Title: CHCHD3, MICOS complex subunit MIC19, Homo sapiens (entries 1 to 263 of 1053)

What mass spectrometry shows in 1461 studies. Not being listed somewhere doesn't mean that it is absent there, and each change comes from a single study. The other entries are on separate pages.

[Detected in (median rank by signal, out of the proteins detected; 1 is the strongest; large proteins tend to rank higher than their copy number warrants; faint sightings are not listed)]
- anterior lens capsule; rank 67 of 5500 (1 study)
- CHLA-266 cells; rank 120 of 2700 (1 study)
- perirhinal cortex; rank 190 of 4900 (1 study)
- kidney tubules; rank 190 of 5000 (1 study)
- RH36 cells; rank 180 of 4300 (1 study)
- proximal tubular epithelial cells; rank 230 of 6400 (1 study)
- pericytes (Homo sapiens with Severe acute respiratory syndrome coronavirus 2); rank 260 of 6500 (1 study)
- MD55A3 cells; rank 280 of 7700 (1 study)
- iPSC-derived cardioids; rank 220 of 4600 (1 study)
- left atrium; rank 240 of 5300 (1 study)
- entorhinal cortex; rank 240 of 4800 (1 study)
- right atrium; rank 250 of 5200 (2 studies, 230 to 270)
- pericytes (Homo sapiens with Human immunodeficiency virus 1 with Severe acute respiratory syndrome coronavirus 2); rank 290 of 6500 (1 study)
- astrocytes (Homo sapiens with Human immunodeficiency virus 1 with Severe acute respiratory syndrome coronavirus 2); rank 280 of 5600 (1 study)
- interventricular septum; rank 290 of 5400 (1 study)
- astrocytes (Homo sapiens with Severe acute respiratory syndrome coronavirus 2); rank 300 of 5600 (1 study)
- CHME3 cells; rank 250 of 3800 (1 study)
- CA1 region of hippocampus; rank 310 of 5300 (1 study)
- myocardium; rank 230 of 2800 (1 study)
- soleus muscle; rank 300 of 4700 (2 studies, 270 to 330)
- SK-MEL-28 cells; rank 380 of 7000 (2 studies)
- Huh7 cells (Homo sapiens with MERS coronavirus); rank 390 of 6900 (1 study)
- heart left ventricle; rank 260 of 3100 (5 studies, 140 to 360)
- left ventricle; rank 350 of 5000 (5 studies, 200 to 380)
- left atrial appendage; rank 230 of 2200 (1 study)
- 2-cell embryo; rank 390 of 6100 (1 study)
- right atrial appendage; rank 320 of 3900 (1 study)
- NUGC-4 cells; rank 250 of 2300 (1 study)
- heart; rank 260 of 2400 (6 studies, 160 to 480)
- NCI-H23 cells; rank 390 of 5400 (2 studies, 190 to 590)
- MDA-MB-435 cells; rank 240 of 2000 (1 study)
- TIG-3 cells; rank 450 of 6700 (1 study)
- HK-2 cells; rank 380 of 4600 (2 studies, 290 to 470)
- neurons; rank 430 of 5800 (1 study)
- colon goblet cells; rank 480 of 6800 (1 study)
- SKM-1 cells; rank 460 of 6000 (1 study)
- HLE-B3 cells; rank 400 of 4600 (1 study)
- differentiated neural progenitor cells; rank 460 of 5900 (1 study)
- double-positive cells; rank 460 of 5800 (1 study)
- germinal vesicle oocytes; rank 470 of 6000 (1 study)
- KM12C cells; rank 500 of 6800 (1 study)
- left ventricle myocardium; rank 310 of 2700 (3 studies, 200 to 490)
- KM12L4a cells; rank 460 of 5600 (1 study)
- SK-N-SH cells (Homo sapiens with Severe acute respiratory syndrome coronavirus 2); rank 420 of 4600 (1 study)
- metastatic pancreatic ductal adenocarcinoma tumor; rank 520 of 7000 (1 study)
- BLM cells; rank 550 of 7700 (1 study)
- mobilized peripheral blood CD34+ cells; rank 580 of 8300 (1 study)
- RMG-1 cells; rank 320 of 2500 (1 study)
- H1975 cells; rank 360 of 3000 (1 study)
- U1 cells (Homo sapiens with Human immunodeficiency virus 1); rank 520 of 6400 (1 study)
- Burkitt lymphoma tumor; rank 450 of 4900 (1 study)
- ME-1 cells; rank 490 of 5800 (1 study)
- pancreatic neuroendocrine neoplasm; rank 540 of 7000 (1 study)
- blastocyst; rank 500 of 5800 (1 study)
- MM6 cells; rank 500 of 5900 (1 study)
- glioblastoma primary cells; rank 370 of 3200 (1 study)
- hippocampus; rank 420 of 4100 (4 studies, 180 to 660)
- QH cells; rank 390 of 3500 (1 study)
- SEM cells; rank 600 of 8100 (1 study)
- luminal progenitor cells; rank 510 of 5800 (1 study)
- Flp-In T-REx 293 cells; rank 610 of 8300 (1 study)
- prefrontal cortex; rank 470 of 5000 (2 studies, 280 to 670)
- PLB-985 cells; rank 520 of 5900 (1 study)
- KCNR cells; rank 630 of 8700 (1 study)
- KMS-34 cells; rank 460 of 4700 (1 study)
- skeletal muscle fibers; rank 320 of 2200 (7 studies, 200 to 620)
- leukemic stem/progenitor cells; rank 620 of 7800 (1 study)
- MKN45 cells; rank 340 of 2400 (1 study)
- Mono-Mac-6 cells; rank 540 of 6000 (1 study)
- OCI-AML2 cells; rank 510 of 5200 (2 studies, 500 to 520)
- ML-2 cells; rank 540 of 5800 (1 study)
- UT-7 cells; rank 540 of 5900 (1 study)
- kidney cortex; rank 480 of 4600 (2 studies, 420 to 550)
- K029A cells; rank 590 of 6600 (1 study)
- Hs 578T cells; rank 550 of 5800 (1 study)
- HSMM-C3 cells; rank 470 of 4100 (1 study)
- SW480 cells; rank 600 of 6700 (8 studies, middle half 520 to 870)
- NCM460 cells; rank 270 of 1300 (1 study)
- microglia; rank 640 of 7200 (1 study)
- pericytes; rank 600 of 6500 (1 study)
- cultured cancer cells; rank 680 of 8300 (1 study)
- pancreatic cancer cells; rank 600 of 6300 (3 studies, 380 to 1100)
- transplanted colon organoids; rank 520 of 4700 (1 study)
- temporal cortex; rank 520 of 4800 (2 studies, 490 to 560)
- LGG275 astrocytoma cells; rank 550 of 5300 (1 study)
- H460 cells; rank 520 of 4800 (2 studies, 290 to 760)
- LNCaP AI cells; rank 620 of 6700 (1 study)
- Ewing sarcoma cells; rank 650 of 7300 (1 study)
- differentiated neurons; rank 430 of 3200 (1 study)
- SK-MEL-147 cells; rank 680 of 8000 (1 study)
- alveolar type 2 epithelial cells; rank 390 of 2600 (1 study)
- GSC456 glioblastoma stem cells; rank 650 of 7000 (1 study)
- CD34+ hematopoietic stem/progenitor cells; rank 650 of 7000 (1 study)
- substantia nigra; rank 440 of 3200 (4 studies, 330 to 1000)
- RPMI-8226 cells; rank 540 of 4900 (3 studies, 380 to 1300)
- SU.86.86 cells; rank 700 of 7900 (1 study)
- RD cells; rank 690 of 7700 (2 studies, 320 to 1100)
- RS4;11 cells; rank 600 of 5800 (1 study)
- KM12 cells; rank 580 of 5500 (2 studies, 370 to 800)
- skin mast cells; rank 430 of 2900 (1 study)
- iPSC-derived astrocytes (Homo sapiens with JC polyomavirus); rank 690 of 7600 (1 study)
- acute myeloid leukemia cells; rank 520 of 4300 (1 study)
- MFM223 and MDA-MB-231 cells; rank 670 of 6900 (1 study)
- PL-21 cells; rank 610 of 5700 (1 study)
- cardiac organoids; rank 590 of 5200 (2 studies, 540 to 630)
- Mast97 cells; rank 760 of 8700 (1 study)
- KM12SM cells; rank 670 of 6700 (1 study)
- Huh7 cells (Homo sapiens with Severe acute respiratory syndrome coronavirus 2); rank 630 of 5900 (2 studies, 440 to 810)
- CD8+ CAR-T cells; rank 650 of 6400 (1 study)
- muscle-tendon tissue; rank 450 of 3000 (1 study)
- A431 cells; rank 650 of 6200 (4 studies, 550 to 710)
- colorectal adenoma; rank 600 of 5200 (2 studies)
- HEK293 Flp-In cells; rank 760 of 8400 (1 study)
- iPSC-derived neural cells; rank 760 of 8300 (1 study)
- prostate cancer organoids; rank 700 of 7100 (1 study)
- CuFi-5 cells; rank 510 of 3700 (1 study)
- esophageal epithelium; rank 420 of 2500 (1 study)
- OVCAR-3 cells; rank 720 of 7300 (3 studies, 480 to 1100)
- HK-2 cells (Homo sapiens with Severe acute respiratory syndrome coronavirus 2); rank 550 of 4300 (1 study)
- OCI-AML3 cells; rank 560 of 4300 (3 studies, 540 to 1200)
- N/TERT-1 keratinocytes; rank 700 of 6900 (1 study)
- MAST109 cells; rank 790 of 8700 (1 study)
- T-ALL cells; rank 590 of 4800 (2 studies, 430 to 740)
- SIG-M5 cells; rank 650 of 5800 (1 study)
- kidney tubulointerstitium; rank 700 of 6800 (1 study)
- hepatic stellate cells; rank 690 of 6400 (1 study)
- BEAS-2B cells; rank 620 of 5100 (2 studies, 610 to 620)
- MOLT-4 cells; rank 650 of 5600 (2 studies, 510 to 780)
- MNT-1 cells; rank 660 of 5800 (2 studies, 480 to 840)
- KG-1 cells; rank 680 of 6000 (1 study)
- skin tumor; rank 700 of 6500 (1 study)
- U937 cells; rank 640 of 5400 (6 studies, 380 to 2100)
- Ishikawa cells; rank 640 of 5400 (2 studies, 440 to 840)
- MEG-01 cells; rank 750 of 7300 (2 studies, 460 to 1000)
- iPSC-derived dopaminergic neurons; rank 820 of 8800 (1 study)
- iPSC-derived cardiac cells; rank 730 of 6800 (1 study)
- kidney tubular epithelial cells; rank 850 of 9200 (1 study)
- skeletal muscle; rank 410 of 2100 (17 studies, middle half 360 to 540)
- cervical squamous cell carcinoma cells; rank 710 of 6300 (1 study)
- SK-N-SH cells; rank 510 of 3300 (1 study)
- pheochromocytoma cells; rank 540 of 3600 (1 study)
- imBMEP-A cells; rank 530 of 3500 (1 study)
- placental villi; rank 510 of 3200 (1 study)
- intrahepatic cholangiocarcinoma cell lines; rank 460 of 2700 (1 study)
- adrenal gland; rank 720 of 6300 (3 studies, 530 to 990)
- embryoid bodies; rank 780 of 7200 (1 study)
- trophectoderm-like cells; rank 850 of 8600 (1 study)
- 451Lu cells; rank 580 of 4000 (1 study)
- HCT-15 cells; rank 710 of 5900 (2 studies, 370 to 1000)
- skin-derived mast cells; rank 590 of 4100 (1 study)
- low-grade serous ovarian carcinoma cell lines; rank 690 of 5500 (1 study)
- lung adenocarcinoma cells; rank 700 of 5600 (3 studies, 460 to 1000)
- BE(2)-C cells; rank 690 of 5400 (2 studies, 680 to 690)
- HMC3 cells; rank 840 of 8100 (2 studies, 400 to 1300)
- LS180 cells; rank 980 of 11000 (1 study)
- bile duct; rank 640 of 4600 (1 study)
- A549 cells (Homo sapiens with Influenza A virus); rank 790 of 7100 (4 studies, 250 to 1200)
- type 2 skeletal muscle fibers; rank 410 of 1900 (1 study)
- liver spheroids; rank 570 of 3700 (2 studies, 550 to 600)
- Flp-In 293 cells; rank 830 of 7700 (1 study)
- SH-SY5Y cells; rank 810 of 7300 (14 studies, middle half 660 to 1200)
- Huh7 cells; rank 780 of 6900 (13 studies, middle half 670 to 910)
- SW480 and SW620 cells; rank 570 of 3700 (1 study)
- Merkel cell carcinoma xenograft tumor (Homo sapiens with Mus musculus); rank 980 of 11000 (1 study)
- SW620 cells; rank 670 of 5000 (6 studies, 450 to 1100)
- right ventricle myocardium; rank 490 of 2600 (1 study)
- OCI-AML5 cells; rank 730 of 5900 (1 study)
- A549 cells; rank 750 of 6200 (28 studies, middle half 500 to 970)
- U-87 MG cells; rank 820 of 7400 (3 studies, 780 to 910)
- tumor; rank 760 of 6200 (1 study)
- peripheral blood leukocytes; rank 610 of 4100 (1 study)
- pancreatic ductal adenocarcinoma xenograft (Homo sapiens with Mus musculus); rank 510 of 2800 (1 study)
- neuroepithelial stem cells; rank 550 of 3200 (1 study)
- PSN1 cells; rank 920 of 8900 (1 study)
- WM239A cells; rank 830 of 7200 (1 study)
- OMM2.5 cells; rank 570 of 3400 (1 study)
- cerebral cortex; rank 730 of 5500 (5 studies, 660 to 1100)
- SNU-423 cells; rank 800 of 6600 (1 study)
- SK-N-SH cells (Homo sapiens with Japanese encephalitis virus); rank 560 of 3200 (1 study)
- iPSC-derived retinal pigment epithelium; rank 860 of 7600 (1 study)
- BeWo b30 cells; rank 630 of 4000 (1 study)
- Kasumi-1 cells; rank 720 of 5200 (2 studies, 600 to 840)
- adipose tissue mast cells; rank 540 of 3000 (1 study)
- gastric cancer cell lines; rank 860 of 7500 (1 study)
- HMy2.C1R cells; rank 880 of 7700 (1 study)
- valve interstitial cells; rank 870 of 7600 (1 study)
- peripheral blood mononuclear cells; rank 780 of 5900 (5 studies, 480 to 1200)
- enteroids; rank 800 of 6300 (1 study)
- bronchial epithelial cells; rank 610 of 3700 (3 studies, 520 to 1800)
- SK-MEL-2 cells; rank 820 of 6600 (1 study)
- SD-1 cells; rank 760 of 5700 (1 study)
- Hep3B2.1-7 cells; rank 820 of 6600 (1 study)
- amniotic fluid cells; rank 530 of 2700 (1 study)
- A549-ACE2 cells; rank 770 of 5700 (3 studies, 300 to 1200)
- HFE145 cells; rank 500 of 2400 (1 study)
- TT cells; rank 920 of 8100 (1 study)
- thoracic aorta; rank 850 of 6800 (1 study)
- melanoma tumor; rank 540 of 2700 (1 study)
- neural stem cells; rank 940 of 8400 (2 studies, 810 to 1100)
- Huh7 cells (Homo sapiens with SARS coronavirus); rank 830 of 6500 (1 study)
- SK-N-BE(2) cells; rank 840 of 6600 (2 studies, 680 to 990)
- RC-K8 cells; rank 920 of 7800 (1 study)
- HT-29 cells; rank 880 of 7100 (6 studies, 500 to 1400)
- brown adipocytes; rank 580 of 3100 (1 study)
- ovarian carcinoma; rank 700 of 4400 (1 study)
- K562 cells; rank 810 of 5900 (23 studies, middle half 660 to 1000)
- A375R cells; rank 790 of 5600 (1 study)
- AC16 cells (Homo sapiens with Severe acute respiratory syndrome coronavirus 2); rank 700 of 4400 (1 study)
- AC16 cells; rank 850 of 6500 (2 studies, 800 to 900)
- chorionic villus; rank 270 of 680 (1 study)
- iPSC-derived microglia; rank 730 of 4800 (4 studies, 560 to 1500)
- SNU-C5 cells (Homo sapiens with Escherichia coli); rank 1000 of 9100 (1 study)
- GP2d cells; rank 830 of 6200 (1 study)
- cholangiocytes; rank 910 of 7500 (1 study)
- retinal pigment epithelium; rank 890 of 7100 (1 study)
- patient-derived tumoroids; rank 860 of 6600 (1 study)
- NALM-6 cells; rank 960 of 8100 (1 study)
- BT-549 cells; rank 890 of 7000 (3 studies, 590 to 1700)
- SK-N-BE(2)-C cells; rank 730 of 4700 (1 study)
- GAMG cells; rank 890 of 7000 (2 studies, 770 to 1000)
- AMO-1 cells; rank 670 of 3900 (2 studies, 670 to 680)
- NCI-H1975 cells; rank 800 of 5500 (2 studies, 500 to 1100)
- SK-N-SH cells (Homo sapiens with West Nile virus); rank 610 of 3200 (1 study)
- BT12 cells; rank 530 of 2400 (1 study)
- OKF6/TERT1 cells; rank 700 of 4100 (1 study)
- EBC-1 cells; rank 770 of 5000 (2 studies, 350 to 1200)
- Purkinje cells; rank 640 of 3400 (1 study)
- placental villi (Homo sapiens with Zika virus); rank 620 of 3200 (1 study)
- CD4+ CAR-T cells; rank 780 of 5100 (1 study)
- C3A cells; rank 650 of 3400 (1 study)
- HEL92.1.7 cells; rank 840 of 5800 (1 study)
- MV4-11 cells; rank 880 of 6300 (6 studies, 530 to 1200)
- type 1 skeletal muscle fibers; rank 480 of 1900 (1 study)
- OCI cells; rank 590 of 2900 (1 study)
- LS1034 cells; rank 980 of 7900 (1 study)
- liver sinusoidal endothelial cells; rank 920 of 6800 (1 study)
- stem cell-derived islets; rank 760 of 4700 (1 study)
- MM.1S cells; rank 840 of 5600 (8 studies, middle half 730 to 1000)
- neural progenitor cells; rank 900 of 6500 (4 studies, 620 to 1100)
- NB4 cells; rank 780 of 4900 (2 studies, 480 to 1100)
- THP-1 cells; rank 790 of 5000 (16 studies, middle half 530 to 1100)
- adipocytes; rank 680 of 3700 (2 studies, 530 to 840)
- OVCAR-8 cells; rank 870 of 6000 (3 studies, 530 to 1200)
- SNU-C5 cells; rank 1000 of 8000 (1 study)
- A549 cells (Homo sapiens with Human adenovirus C serotype 5); rank 840 of 5600 (1 study)
- SiHa cells (Homo sapiens with Human papillomavirus type 16); rank 700 of 3900 (1 study)
- MCF7 and T47D cells; rank 970 of 7400 (1 study)
- A375 cells; rank 860 of 5900 (14 studies, middle half 700 to 1200)
- 293T cells (Homo sapiens with Severe acute respiratory syndrome coronavirus 2); rank 990 of 7600 (1 study)
- A549-ACE2 cells (Homo sapiens with Severe acute respiratory syndrome-related coronavirus); rank 860 of 5700 (1 study)
- A549-ACE2 cells (Homo sapiens with Severe acute respiratory syndrome coronavirus 2); rank 860 of 5700 (3 studies, 330 to 1200)
- A549-hACE2 cells (Homo sapiens with Severe acute respiratory syndrome coronavirus 2); rank 940 of 6700 (1 study)
- embryonic stem cells; rank 970 of 7100 (6 studies, 660 to 2000)
- patient-derived glioblastoma cells; rank 740 of 4100 (1 study)
- pancreatic tumor; rank 820 of 5100 (4 studies, 730 to 1900)
- EOL-1 cells; rank 880 of 5900 (1 study)
- OMM2.3 cells; rank 660 of 3300 (1 study)
- LX-2 cells; rank 990 of 7300 (2 studies, 880 to 1100)
- HaCaT cells (Homo sapiens with Human alphaherpesvirus 1); rank 880 of 5800 (1 study)
- tumor pericytes; rank 870 of 5600 (1 study)
- OV231 cells; rank 990 of 7200 (1 study)
- LUHMES cells; rank 800 of 4700 (2 studies, 350 to 1300)
- iPSC-derived cardiomyocytes; rank 790 of 4600 (8 studies, middle half 560 to 1100)